**XYLT (Beta-1,2-xylosyltransferase), Arabidopsis thaliana [Q9LDH0]**

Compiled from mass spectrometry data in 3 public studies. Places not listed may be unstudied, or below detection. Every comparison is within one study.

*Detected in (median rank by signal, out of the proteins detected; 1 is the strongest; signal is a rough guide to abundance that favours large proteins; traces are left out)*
  cell suspension culture | no. 3300 of 4800 (1 study)
  whole plant | no. 6000 of 10000 (1 study)

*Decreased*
  seeds of Arabidopsis thaliana accession Col-0 | imbibed (48 h) vs after-ripened seeds, monosomal fraction | 10x (n=3)
  seeds of Arabidopsis thaliana accession Col-0 | imbibed (48 h) vs freshly harvested seeds, polysomal fraction | 3.6x (n=3)
  seeds of Arabidopsis thaliana accession Cvi-0 | imbibed (48 h) vs after-ripened seeds, monosomal fraction | quantified only in Cvi AR mono (n=3)